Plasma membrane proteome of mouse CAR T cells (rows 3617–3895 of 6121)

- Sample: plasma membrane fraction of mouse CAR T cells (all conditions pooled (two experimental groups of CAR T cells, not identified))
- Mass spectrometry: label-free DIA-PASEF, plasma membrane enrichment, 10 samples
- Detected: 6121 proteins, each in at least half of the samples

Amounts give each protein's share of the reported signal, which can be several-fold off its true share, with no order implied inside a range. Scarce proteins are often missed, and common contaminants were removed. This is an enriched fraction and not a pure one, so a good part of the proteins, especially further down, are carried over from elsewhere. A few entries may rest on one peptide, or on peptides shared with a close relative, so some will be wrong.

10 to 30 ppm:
gene	name	known_location
Aars2	Alanine--tRNA ligase, mitochondrial	mitochondrion
Abca17	ATP-binding cassette sub-family A member 17	endoplasmic reticulum and cytoplasm
Abca2	ATP-binding cassette sub-family A member 2	endosome membrane and lysosome
Abcc10	ATP-binding cassette sub-family C member 10	cell membrane and basolateral cell membrane
Abhd2	Monoacylglycerol lipase ABHD2	cell membrane and cytoplasmic vesicle
Add3	Gamma-adducin	cytoplasm and cytoskeleton
Adi1	Acireductone dioxygenase	cytoplasm and nucleus
Aebp2	Zinc finger protein AEBP2	nucleus
Agap2	Arf-GAP with GTPase, ANK repeat and PH domain-containing protein 2	cytoplasm and nucleus
Agfg2	Arf-GAP domain and FG repeat-containing protein 2	
Ago2	Protein argonaute-2	cytoplasm and p-body
Ahctf1	Protein ELYS	chromosome and centromere
Aifm2	Ferroptosis suppressor protein 1	lipid droplet and cell membrane
Aimp2	Aminoacyl tRNA synthase complex-interacting multifunctional protein 2	cytoplasm and cytosol
Akap8l	A-kinase anchor protein 8-like	nucleus and pml body
Alkbh5	RNA demethylase ALKBH5	nucleus
Amigo1	Amphoterin-induced protein 1	cell membrane and perikaryon
Appl1	DCC-interacting protein 13-alpha	early endosome membrane and nucleus
Arl15	ADP-ribosylation factor-like protein 15	
Armc6	Armadillo repeat-containing protein 6	
Asb2	Ankyrin repeat and SOCS box protein 2	cytoplasm and cytoskeleton
Ate1	Arginyl-tRNA--protein transferase 1	nucleus and cytoplasm
Atox1	Copper transport protein ATOX1	
Atp6ap2	Renin receptor	endoplasmic reticulum and lysosome
Atp8b3	Phospholipid-transporting ATPase IK	cytoplasmic vesicle and secretory vesicle
Atraid	All-trans retinoic acid-induced differentiation factor	nucleus and cell membrane
Aven	Cell death regulator Aven	endomembrane system
B3gat3	Galactosylgalactosylxylosylprotein 3-beta-glucuronosyltransferase 3	Golgi
Bag4	BAG family molecular chaperone regulator 4	cytoplasm
Bcas3	BCAS3 microtubule associated cell migration factor	nucleus and cytoplasm
Bcl10	B-cell lymphoma/leukemia 10	cytoplasm and membrane raft
Bcl2l11	Bcl-2-like protein 11	membrane and mitochondrion
Bicd2	Protein bicaudal D homolog 2	Golgi and cytoplasm
Bid	BH3-interacting domain death agonist	cytoplasm and mitochondrion
Bsdc1	BSD domain-containing protein 1	
Btf3	Transcription factor BTF3	cytoplasm and nucleus
Carmil2	Capping protein, Arp2/3 and myosin-I linker protein 2	cytoplasm and cytoskeleton
Ccdc167	Coiled-coil domain-containing protein 167	membrane
Ccnb1	G2/mitotic-specific cyclin-B1	cytoplasm and nucleus
Ccnh	Cyclin-H	nucleus
Cdc45	Cell division control protein 45 homolog	nucleus
Cers4	Ceramide synthase 4	endoplasmic reticulum
Chaf1a	Chromatin assembly factor 1 subunit A	nucleus
Chek1	Serine/threonine-protein kinase Chk1	nucleus and chromosome
Chp1	Calcineurin B homologous protein 1	nucleus and cytoplasm
Chsy1	Chondroitin sulfate synthase 1	Golgi and secreted
Ckb	Creatine kinase B-type	cytoplasm and cytosol
Cklf	Chemokine-like factor	membrane
Cks1b	Cyclin-dependent kinases regulatory subunit 1	
Clasp2	CLIP-associating protein 2	cytoplasm and cytoskeleton
Cnst	Consortin	cell membrane and Golgi
Cops3	COP9 signalosome complex subunit 3	cytoplasm and nucleus
Cox15	Heme A synthase COX15	mitochondrion
Cpsf1	Cleavage and polyadenylation specificity factor subunit 1	nucleus and nucleoplasm
Creg1	Protein CREG1	secreted
Csnk1g2	Casein kinase I isoform gamma-2	cytoplasm and cell cortex
Ctdnep1	CTD nuclear envelope phosphatase 1	endoplasmic reticulum and nucleus
Custos	Protein CUSTOS	nucleus
Cwf19l1	CWF19-like protein 1	
Cysltr1	Cysteinyl leukotriene receptor 1	cell membrane
Ddhd2	Triacylglycerol hydrolase DDHD2	cytoplasm and cytosol
Ddx27	Probable ATP-dependent RNA helicase DDX27	nucleus and nucleolus
Dhrsx	Polyprenol dehydrogenase	lipid droplet and secreted
Diaph3	Protein diaphanous homolog 3	cytoplasm and nucleus
Disp1	Protein dispatched homolog 1	membrane
Dnajb1	DnaJ homolog subfamily B member 1	cytoplasm and nucleus
Dnajc21	DnaJ homolog subfamily C member 21	cytoplasm and nucleus
Dpp3	Dipeptidyl peptidase 3	cytoplasm and cytosol
Dym	Dymeclin	cytoplasm and Golgi
Dync1i2	Cytoplasmic dynein 1 intermediate chain 2	cytoplasm and cytoskeleton
Eaf1	ELL-associated factor 1	nucleus and cajal body
Eef1akmt4	EEF1A lysine methyltransferase 4	
Ei24	Etoposide-induced protein 2.4	nucleus and cytoplasm
Eif4enif1	Eukaryotic translation initiation factor 4E transporter	cytoplasm and nucleus
Epm2aip1	EPM2A-interacting protein 1	endoplasmic reticulum
Ercc2	General transcription and DNA repair factor IIH helicase subunit XPD	nucleus and cytoplasm
Exoc7	Exocyst complex component 7	cytoplasm and cytosol
F2rl3	Proteinase-activated receptor 4	cell membrane
Fads1	Acyl-CoA (8-3)-desaturase	endoplasmic reticulum and mitochondrion
Faf1	FAS-associated factor 1	nucleus
Fam3a	Protein FAM3A	secreted
Fam78a	Protein FAM78A	
Fbxl8	F-box/LRR-repeat protein 8	
Fdx2	Ferredoxin-2, mitochondrial	mitochondrion
Fnbp4	Formin-binding protein 4	
Foxk2	Forkhead box protein K2	nucleus and cytoplasm
Fto	Alpha-ketoglutarate-dependent dioxygenase FTO	nucleus and cytoplasm
Fuca1	Tissue alpha-L-fucosidase	lysosome
Furin	Furin	Golgi and cell membrane
Fxr2	RNA-binding protein FXR2	cytoplasm and cytoplasmic ribonucleoprotein granule
Gadd45gip1	Large ribosomal subunit protein mL64	mitochondrion and nucleus
Galnt6	Polypeptide N-acetylgalactosaminyltransferase 6	Golgi
Gbp5	Guanylate-binding protein 5	cytoplasmic vesicle membrane and Golgi
Gfra2	GDNF family receptor alpha-2	cell membrane
Git2	ARF GTPase-activating protein GIT2	
Gla	Alpha-galactosidase A	lysosome
Gosr1	Golgi SNAP receptor complex member 1	Golgi
Gtpbp4	GTP-binding protein 4	nucleus and nucleolus
Guk1	Guanylate kinase	photoreceptor inner segment and cytoplasm
H2ax	Histone H2AX	nucleus and chromosome
Hdac2	Histone deacetylase 2	nucleus and cytoplasm
Heatr5b	HEAT repeat-containing protein 5B	cytoplasm and perinuclear region
Helz	Probable helicase with zinc finger domain	nucleus
Herc4	Probable E3 ubiquitin-protein ligase HERC4	cytoplasm and cytosol
Hide1	Protein HIDE1	membrane
Hip1r	Huntingtin-interacting protein 1-related protein	cytoplasm and perinuclear region
Hirip3	HIRA-interacting protein 3	nucleus
Hspb1	Heat shock protein beta-1	cytoplasm and nucleus
Ikbkg	NF-kappa-B essential modulator	cytoplasm and nucleus
Ints1	Integrator complex subunit 1	nucleus
Ipo8	Importin-8	cytoplasm and nucleus
Irak4	Interleukin-1 receptor-associated kinase 4	cytoplasm
Irf2bp1	Interferon regulatory factor 2-binding protein 1	nucleus
Itch	E3 ubiquitin-protein ligase Itchy	cell membrane and cytoplasm
Jagn1	Protein jagunal homolog 1	endoplasmic reticulum
Jun	Transcription factor Jun	nucleus
Kcmf1	E3 ubiquitin-protein ligase KCMF1	cytoplasm and late endosome
Kctd12	BTB/POZ domain-containing protein KCTD12	presynaptic cell membrane and postsynaptic cell membrane
Kiaa1671	Uncharacterized protein KIAA1671	
Kifc1	Kinesin-like protein KIFC1	nucleus and cytoplasm
Klc1	Kinesin light chain 1	cell projection and growth cone
Klhdc4	Kelch domain-containing protein 4	
Klk8	Kallikrein-8	secreted and cytoplasm
Lat2	Linker for activation of T-cells family member 2	cell membrane
Leprotl1	Leptin receptor overlapping transcript-like 1	membrane
Llgl1	Lethal(2) giant larvae protein homolog 1	early endosome membrane and Golgi
Lmtk2	Serine/threonine-protein kinase LMTK2	membrane
Lrrn3	Leucine-rich repeat neuronal protein 3	membrane
Ltb	Lymphotoxin-beta	membrane
Macrod1	ADP-ribose glycohydrolase MACROD1	nucleus
Mad2l1bp	MAD2L1-binding protein	nucleus and nucleoplasm
Map4	Microtubule-associated protein 4	cytoplasm and cytoskeleton
Mapk3	Mitogen-activated protein kinase 3	cytoplasm and nucleus
Mark2	Serine/threonine-protein kinase MARK2	cell membrane and lateral cell membrane
Mccc2	Methylcrotonoyl-CoA carboxylase beta chain, mitochondrial	mitochondrion
Mcu	Calcium uniporter protein, mitochondrial	mitochondrion
Mfn1	Mitofusin-1	mitochondrion
Mfn2	Mitofusin-2	mitochondrion
Micos13	MICOS complex subunit MIC13	mitochondrion
Mindy3	Ubiquitin carboxyl-terminal hydrolase MINDY-3	nucleus
Morf4l2	Mortality factor 4-like protein 2	nucleus
Mrpl13	Large ribosomal subunit protein uL13m	mitochondrion
Mrpl41	Large ribosomal subunit protein mL41	mitochondrion
Mrpl42	Large ribosomal subunit protein mL42	mitochondrion
Mtch1	Mitochondrial carrier homolog 1	mitochondrion
Mthfs	5-formyltetrahydrofolate cyclo-ligase	cytoplasm
Mvb12a	Multivesicular body subunit 12A	cytoplasm and cytoskeleton
Mvp	Major vault protein	cytoplasm and nucleus
Mycbp	c-Myc-binding protein	cytoplasm and nucleus
Mycbp2	E3 ubiquitin-protein ligase MYCBP2	nucleus and cell projection
Myh10	Myosin-10	cell projection and lamellipodium
Naa40	N-alpha-acetyltransferase 40	cytoplasm and nucleus
Ncf4	Neutrophil cytosol factor 4	cytoplasm and cytosol
Ndfip2	NEDD4 family-interacting protein 2	endosome membrane and Golgi
Ndufb9	NADH dehydrogenase [ubiquinone] 1 beta subcomplex subunit 9	mitochondrion
Nelfcd	Negative elongation factor D	nucleus
Nemp1	Nuclear envelope integral membrane protein 1	nucleus
Nit2	Omega-amidase NIT2	cytoplasm
Noa1	Nitric oxide-associated protein 1	mitochondrion
Nsun4	5-cytosine rRNA methyltransferase NSUN4	mitochondrion
Nt5c	5'(3')-deoxyribonucleotidase, cytosolic type	cytoplasm
Nudt9	ADP-ribose pyrophosphatase, mitochondrial	mitochondrion
Opa3	Optic atrophy 3 protein homolog	mitochondrion
Orc4	Origin recognition complex subunit 4	nucleus
Osbp	Oxysterol-binding protein 1	cytoplasm and cytosol
Osbpl9	Oxysterol-binding protein-related protein 9	late endosome membrane and Golgi
Pabpn1	Polyadenylate-binding protein 2	cytoplasm and nucleus
Pafah1b2	Platelet-activating factor acetylhydrolase IB subunit alpha2	cytoplasm
Paip1	Polyadenylate-binding protein-interacting protein 1	cytoplasm
Pak1ip1	p21-activated protein kinase-interacting protein 1	nucleus and nucleolus
Parp2	Poly [ADP-ribose] polymerase 2	nucleus and chromosome
Patl1	Protein PAT1 homolog 1	cytoplasm and p-body
Pdcd11	Protein RRP5 homolog	nucleus and nucleolus
Pdcd5	Programmed cell death protein 5	
Pde3b	cGMP-inhibited 3',5'-cyclic phosphodiesterase 3B	membrane
Pdf	Peptide deformylase, mitochondrial	mitochondrion
Peds1	Plasmanylethanolamine desaturase 1	endoplasmic reticulum
Pex13	Peroxisomal membrane protein PEX13	peroxisome
Pgm2	Phosphopentomutase	cytoplasm and cytosol
Polr1e	DNA-directed RNA polymerase I subunit RPA49	nucleus and nucleolus
Pon3	Serum paraoxonase/lactonase 3	secreted and extracellular space
Ppp3cb	Serine/threonine-protein phosphatase 2B catalytic subunit beta isoform	cytoplasm
Ppt1	Palmitoyl-protein thioesterase 1	lysosome and secreted
Prc1	Protein regulator of cytokinesis 1	nucleus and cytoplasm
Prg4	Proteoglycan 4	secreted
Prodh	Proline dehydrogenase 1, mitochondrial	mitochondrion
Prpf38b	Pre-mRNA-splicing factor 38B	nucleus
Prss30	Serine protease 30	cell membrane
Psmb6	Proteasome subunit beta type-6	cytoplasm and nucleus
Ptcd2	Pentatricopeptide repeat-containing protein 2, mitochondrial	mitochondrion
Ptpn22	Tyrosine-protein phosphatase non-receptor type 22	cytoplasm
Qtrt2	Queuine tRNA-ribosyltransferase accessory subunit 2	cytoplasm and mitochondrion
Rabgap1l	Rab GTPase-activating protein 1-like	early endosome and Golgi
Rad50	DNA repair protein RAD50	nucleus and chromosome
Raf1	RAF proto-oncogene serine/threonine-protein kinase	cytoplasm and cell membrane
Rassf5	Ras association domain-containing protein 5	cytoplasm and cytoskeleton
Rbm12	RNA-binding protein 12	nucleus
Rft1	Man(5)GlcNAc(2)-PP-dolichol translocation protein RFT1	endoplasmic reticulum
Rint1	RAD50-interacting protein 1	cytoplasm and endoplasmic reticulum
Rmc1	Regulator of MON1-CCZ1 complex	lysosome and late endosome membrane
Rmdn3	Regulator of microtubule dynamics protein 3	mitochondrion and cytoplasm
Rnf126	E3 ubiquitin-protein ligase RNF126	cytoplasm and nucleus
Rnf13	E3 ubiquitin-protein ligase RNF13	endoplasmic reticulum and late endosome membrane
Rnf170	E3 ubiquitin-protein ligase RNF170	endoplasmic reticulum
Rnf7	RING-box protein 2	cytoplasm and nucleus
Rock2	Rho-associated protein kinase 2	cytoplasm and cell membrane
Rpa3	Replication protein A 14 kDa subunit	nucleus
Rpap1	RNA polymerase II-associated protein 1	nucleus
Rprd1b	Regulation of nuclear pre-mRNA domain-containing protein 1B	nucleus
Rtf2	Replication termination factor 2	chromosome
Sbno1	Protein strawberry notch homolog 1	nucleus
Sc5d	Lathosterol oxidase	endoplasmic reticulum
Setdb1	Histone-lysine N-methyltransferase SETDB1	nucleus and chromosome
Sfn	14-3-3 protein sigma	cytoplasm and nucleus
Sgk3	Serine/threonine-protein kinase Sgk3	cytoplasmic vesicle and early endosome
Sh2d5	SH2 domain-containing protein 5	postsynaptic density
Sh3bgrl3	SH3 domain-binding glutamic acid-rich-like protein 3	cytoplasm and cytosol
Sh3kbp1	SH3 domain-containing kinase-binding protein 1	cytoplasm and cytoskeleton
Sike1	Suppressor of IKBKE 1	cytoplasm
Slc52a2	Solute carrier family 52, riboflavin transporter, member 2	cell membrane
Snrnp40	U5 small nuclear ribonucleoprotein 40 kDa protein	nucleus
Sos1	Son of sevenless homolog 1	
Spg7	Mitochondrial inner membrane m-AAA protease component paraplegin	mitochondrion
Spr	Sepiapterin reductase	cytoplasm
Spry4	Protein sprouty homolog 4	cytoplasm and cell projection
Srp19	Signal recognition particle 19 kDa protein	cytoplasm and nucleus
Srpk2	SRSF protein kinase 2	cytoplasm and nucleus
Ssu72	RNA polymerase II subunit A C-terminal domain phosphatase SSU72	nucleus and cytoplasm
Stam	Signal transducing adapter molecule 1	cytoplasm and early endosome membrane
Stat2	Signal transducer and activator of transcription 2	cytoplasm and nucleus
Stxbp5	Syntaxin-binding protein 5	cytoplasm and cell membrane
Supt4h1a/Supt4h1b	Transcription elongation factor SPT4-A	nucleus
Susd2	Sushi domain-containing protein 2	cell membrane
Syngr1	Synaptogyrin-1	cytoplasmic vesicle and secretory vesicle
Synj1	Synaptojanin-1	cytoplasm and perinuclear region
Tamm41	Phosphatidate cytidylyltransferase, mitochondrial	mitochondrion
Tbk1	Serine/threonine-protein kinase TBK1	cytoplasm
Tbl1xr1	F-box-like/WD repeat-containing protein TBL1XR1	nucleus
Tkfc	Triokinase/FMN cyclase	
Tlr2	Toll-like receptor 2	cell membrane and cytoplasmic vesicle
Tmem163	Transmembrane protein 163	cytoplasmic vesicle and secretory vesicle
Tmem179b	Transmembrane protein 179B	membrane
Tmem63a	Mechanosensitive cation channel TMEM63A	lysosome and early endosome membrane
Tnfaip3	Tumor necrosis factor alpha-induced protein 3	cytoplasm and nucleus
Tnfaip8l2	Tumor necrosis factor alpha-induced protein 8-like protein 2	cytoplasm and nucleus
Tom1	Target of Myb1 membrane trafficking protein	cytoplasm and endosome membrane
Tpp1	Tripeptidyl-peptidase 1	lysosome and melanosome
Tram1	Translocating chain-associated membrane protein 1	endoplasmic reticulum
Trappc1	Trafficking protein particle complex subunit 1	Golgi and endoplasmic reticulum
Trappc6b	Trafficking protein particle complex subunit 6B	Golgi and endoplasmic reticulum
Trim14	Tripartite motif-containing protein 14	mitochondrion and cytoplasmic vesicle
Trim25	E3 ubiquitin/ISG15 ligase TRIM25	cytoplasm and stress granule
Trmt1	tRNA (guanine(26)-N(2))-dimethyltransferase	mitochondrion and nucleus
Trrap	Transformation/transcription domain-associated protein	nucleus
Tti1	TELO2-interacting protein 1 homolog	cytoplasm
Tti2	TELO2-interacting protein 2	
Tvp23b	Golgi apparatus membrane protein TVP23 homolog B	membrane
Ube2s	Ubiquitin-conjugating enzyme E2 S	
Ubr7	Putative E3 ubiquitin-protein ligase UBR7	
Usp39	Ubiquitin carboxyl-terminal hydrolase 39	nucleus
Vac14	Protein VAC14 homolog	endosome membrane and microsome membrane
Virma	Protein virilizer homolog	nucleus and nucleoplasm
Vps16	Vacuolar protein sorting-associated protein 16 homolog	late endosome membrane and lysosome
Vps26a	Vacuolar protein sorting-associated protein 26A	cytoplasm and endosome membrane
Vps29	Vacuolar protein sorting-associated protein 29	cytoplasm and membrane
Vrk3	Serine/threonine-protein kinase VRK3	nucleus and cytoplasm
Vwa5a	von Willebrand factor A domain-containing protein 5A	
Wdr18	WD repeat-containing protein 18	nucleus and nucleolus
Wdr4	tRNA (guanine-N(7)-)-methyltransferase non-catalytic subunit WDR4	nucleus and chromosome
Wdr59	GATOR2 complex protein WDR59	lysosome
Wdr77	Methylosome protein WDR77	nucleus and cytoplasm
Wdr81	WD repeat-containing protein 81	early endosome membrane and late endosome membrane
Yif1b	Protein YIF1B	endoplasmic reticulum and Golgi
Yipf6	Protein YIPF6	Golgi
Ylpm1	YLP motif-containing protein 1	nucleus
Zc3h4	Zinc finger CCCH domain-containing protein 4	chromosome
Zdhhc6	Palmitoyltransferase ZDHHC6	endoplasmic reticulum
Zfyve27	Protrudin	recycling endosome membrane and endoplasmic reticulum
Zswim8	Zinc finger SWIM domain-containing protein 8	cytoplasm and cytosol